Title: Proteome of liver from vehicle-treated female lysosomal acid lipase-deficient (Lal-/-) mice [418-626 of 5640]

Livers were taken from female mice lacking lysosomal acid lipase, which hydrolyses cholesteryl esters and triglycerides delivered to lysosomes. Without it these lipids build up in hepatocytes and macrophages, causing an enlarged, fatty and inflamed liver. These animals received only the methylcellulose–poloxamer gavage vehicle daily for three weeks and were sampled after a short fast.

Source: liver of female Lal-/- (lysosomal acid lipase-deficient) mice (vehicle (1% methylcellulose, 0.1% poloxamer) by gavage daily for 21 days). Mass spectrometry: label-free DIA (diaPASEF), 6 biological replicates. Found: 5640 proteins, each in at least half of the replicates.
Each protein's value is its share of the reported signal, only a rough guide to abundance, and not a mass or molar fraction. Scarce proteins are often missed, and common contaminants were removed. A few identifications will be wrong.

Rank,Symbol,Accession,Share (%)
418,Pcbd1,P61458,0.054
419,Tln1,P26039,0.054
420,Acads,Q07417,0.053
421,Rps2,P25444,0.053
422,Kif5b,Q61768,0.053
423,Ewsr1,Q61545,0.053
424,Atp5f1c,Q91VR2,0.053
425,Pnp,P23492,0.053
426,H2-D1,P01899,0.052
427,Txndc17,Q9CQM5,0.052
428,Apoa4,P06728,0.052
429,Arl8b,Q9CQW2,0.052
430,Hnrnpk,P61979,0.052
431,Gusb,P12265,0.052
432,Atp1b1,P14094,0.052
433,Atp6v1b2,P62814,0.052
434,Pon1,P52430,0.052
435,Atp6v1e1,P50518,0.052
436,Gpt,Q8QZR5,0.051
437,Ugt2b17,P17717,0.051
438,Psmc2,P46471,0.051
439,Hnrnpc,Q9Z204,0.051
440,Sod2,P09671,0.051
441,Akr1e2,Q9DCT1,0.051
442,Comt,O88587,0.051
443,Sdha,Q8K2B3,0.051
444,Ndufa10,Q99LC3,0.051
445,Hmgcs1,Q8JZK9,0.051
446,Dlst,Q9D2G2,0.051
447,Grhpr,Q91Z53,0.051
448,Sec14l4,Q8R0F9,0.051
449,Agxt,O35423,0.051
450,Tmt1b,Q9DD20,0.05
451,Slc25a13,Q9QXX4,0.05
452,Serpinb6,Q60854,0.05
453,Atp5pd,Q9DCX2,0.05
454,Vcl,Q64727,0.05
455,Adh5,P28474,0.05
456,Vps35,Q9EQH3,0.05
457,Fgg,Q8VCM7,0.05
458,Ctsa,P16675,0.049
459,Atp6v1g1,Q9CR51,0.049
460,Gnmt,Q9QXF8,0.049
461,Txnrd1,Q9JMH6,0.049
462,G6pdx,Q00612,0.049
463,Gstt1,Q64471,0.049
464,Maob,Q8BW75,0.048
465,Atic,Q9CWJ9,0.048
466,Uqcrc1,Q9CZ13,0.048
467,Nceh1,Q8BLF1,0.048
468,Lap3,Q9CPY7,0.048
469,Gnb2,P62880,0.048
470,Cyp2a12,P56593,0.048
471,Atp5me,Q06185,0.048
472,Cycs,P62897,0.047
473,Pgls,Q9CQ60,0.047
474,Acox2,Q9QXD1,0.047
475,Rpl8,P62918,0.047
476,Lhpp,Q9D7I5,0.047
477,Tuba4a,P68368,0.047
478,Vdac3,Q60931,0.047
479,Pck1,Q9Z2V4,0.047
480,Blvra,Q9CY64,0.046
481,Hp1bp3,Q3TEA8,0.046
482,Rab1b,Q9D1G1,0.046
483,Park7,Q99LX0,0.046
484,S100a10,P08207,0.046
485,Timm13,P62075,0.046
486,Ca3,P16015,0.046
487,Aass,Q99K67,0.046
488,Psmb4,P99026,0.046
489,Cryz,P47199,0.046
490,Cdc42,P60766,0.046
491,Ak2,Q9WTP6,0.045
492,Col6a1,Q04857,0.045
493,Septin7,O55131,0.045
494,Hnrnpd,Q60668,0.045
495,Akr1b1,P45376,0.045
496,Sucla2,Q9Z2I9,0.044
497,Psma4,Q9R1P0,0.044
498,Etfdh,Q921G7,0.044
499,Rpl14,Q9CR57,0.044
500,Hnrnpm,Q9D0E1,0.044
501,Pbld1,Q9DCG6,0.044
502,Pebp1,P70296,0.043
503,Slc27a2,O35488,0.043
504,Gsr,P47791,0.043
505,Acsf2,Q8VCW8,0.043
506,Gsta2,P10648,0.043
507,Kng1,O08677,0.043
508,Anp32b,Q9EST5,0.043
509,Copa,Q8CIE6,0.043
510,Acadvl,P50544,0.043
511,Cox6c,Q9CPQ1,0.043
512,Septin2,P42208,0.043
513,Rps11,P62281,0.043
514,Bcap31,Q61335,0.042
515,S100a6,P14069,0.042
516,Cept1,Q8BGS7,0.042
517,Itgb2,P11835,0.042
518,Psma1,Q9R1P4,0.041
519,Ivd,Q9JHI5,0.041
520,Suclg2,Q9Z2I8,0.041
521,Rpl17,Q9CPR4,0.041
522,Vps26a,P40336,0.041
523,Snd1,Q78PY7,0.041
524,Srsf1,Q6PDM2,0.041
525,Ufm1,P61961,0.041
526,Cap1,P40124,0.041
527,Clic1,Q9Z1Q5,0.041
528,Hsd17b12,O70503,0.041
529,Gpam,Q61586,0.04
530,Tufm,Q8BFR5,0.04
531,Nans,Q99J77,0.04
532,Gcdh,Q60759,0.04
533,Atp5pf,P97450,0.04
534,Glb1,P23780,0.04
535,Pcbp2,Q61990,0.04
536,Coro1a,O89053,0.04
537,Xdh,Q00519,0.04
538,Tmsb4x,P20065,0.04
539,Mtch1,Q791T5,0.04
540,Gstk1,Q9DCM2,0.039
541,Rps15,P62843,0.039
542,Hmgb2,P30681,0.039
543,Gnpda1,O88958,0.039
544,Actr3,Q99JY9,0.039
545,B2m,P01887,0.039
546,Rtn4,Q99P72,0.039
547,Kyat3,Q71RI9,0.039
548,Uap1l1,Q3TW96,0.039
549,Vwa5a,Q99KC8,0.039
550,Rab2a,P53994,0.038
551,Ppp2r1a,Q76MZ3,0.038
552,Pipox,Q9D826,0.038
553,Rpl10,Q6ZWV3,0.038
554,Gstt2,Q61133,0.038
555,Actn1,Q7TPR4,0.038
556,Agxt2,Q3UEG6,0.038
557,Lasp1,Q61792,0.038
558,Nars1,Q8BP47,0.038
559,Hmgb1,P63158,0.038
560,Hmgcl,P38060,0.038
561,Cp,Q61147,0.038
562,Glrx3,Q9CQM9,0.038
563,Pdxk,Q8K183,0.038
564,Bgn,P28653,0.038
565,Psme2,P97372,0.038
566,Ywhah,P68510,0.037
567,Ndufb5,Q9CQH3,0.037
568,Hgd,O09173,0.037
569,Acp5,Q05117,0.037
570,Cox7a2,P48771,0.037
571,Txndc5,Q91W90,0.037
572,Gulo,P58710,0.037
573,Tpd52,Q62393,0.037
574,Rps17,P63276,0.037
575,Slc25a1,Q8JZU2,0.037
576,Hnrnpab,Q99020,0.037
577,Rpl34,Q9D1R9,0.037
578,Pa2g4,P50580,0.037
579,Uqcrb,Q9D855,0.037
580,Rpl30,P62889,0.037
581,Sec61a1,P61620,0.036
582,Cpt1a,P97742,0.036
583,Rps27l,Q6ZWY3,0.036
584,Oxct1,Q9D0K2,0.036
585,Dld,O08749,0.036
586,Cct3,P80318,0.036
587,Pld3,O35405,0.036
588,Cct5,P80316,0.036
589,Cybb,Q61093,0.036
590,Ganab,Q8BHN3,0.036
591,Ngp,O08692,0.036
592,Cyc1,Q9D0M3,0.036
593,Efhd2,Q9D8Y0,0.036
594,Capza1,P47753,0.036
595,Gnaq,P21279,0.035
596,Ndufb3,Q9CQZ6,0.035
597,Aldh3a2,P47740,0.035
598,Pdcd6ip,Q9WU78,0.035
599,Ptpn6,P29351,0.035
600,Rilpl2,Q99LE1,0.035
601,Dstn,Q9R0P5,0.035
602,Rps5,P97461,0.035
603,Txndc12,Q9CQU0,0.035
604,Arf4,P61750,0.035
605,Acp1,Q9D358,0.035
606,Aprt,P08030,0.035
607,Mttp,O08601,0.034
608,Marcks,P26645,0.034
609,Rpl3,P27659,0.034
610,Alcam,Q61490,0.034
611,Nampt,Q99KQ4,0.034
612,Khk,P97328,0.034
613,Dbt,P53395,0.034
614,Srsf6,Q3TWW8,0.034
615,Slc27a5,Q4LDG0,0.034
616,Cct2,P80314,0.034
617,Cct8,P42932,0.034
618,Ndufs1,Q91VD9,0.034
619,Galm,Q8K157,0.034
620,Uroc1,Q8VC12,0.034
621,Hmox1,P14901,0.034
622,Rpl15,Q9CZM2,0.034
623,Psma5,Q9Z2U1,0.033
624,Arf2,Q8BSL7,0.033
625,Rab9a,Q9R0M6,0.033
626,Shmt2,Q9CZN7,0.033